# Macaca mulatta EEF1B2 Elongation factor 1-beta [I0FGN5]

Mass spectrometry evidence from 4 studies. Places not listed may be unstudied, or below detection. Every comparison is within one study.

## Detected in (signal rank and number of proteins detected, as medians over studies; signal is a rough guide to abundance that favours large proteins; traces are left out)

• pancreas  rank 140 of 5300 (1 study)
• adrenal gland  rank 190 of 7100 (1 study)
• cecum  rank 260 of 6500 (1 study)
• thyroid gland  rank 240 of 5000 (1 study)
• thymus  rank 350 of 6800 (1 study)
• frontal pole  rank 430 of 6000 (1 study)
• kidney  rank 440 of 5900 (1 study)
• superior temporal gyrus  rank 520 of 6000 (1 study)
• dorsolateral prefrontal cortex  rank 450 of 1100 (1 study)
• primary visual cortex  rank 500 of 1200 (1 study)
• entorhinal cortex  rank 550 of 1300 (1 study)

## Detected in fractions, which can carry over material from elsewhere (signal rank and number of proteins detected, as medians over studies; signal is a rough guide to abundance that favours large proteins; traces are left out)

• prefrontal cortex, heat-stable fraction  rank 90 of 1200 (1 study)

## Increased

• albumin-depleted amniotic fluid from pregnant rhesus macaques; gestation day 110 vs day 85: 2-fold (n=7)
• albumin-depleted amniotic fluid from pregnant rhesus macaques; gestation day 135 vs day 85: 1.6-fold (n=7)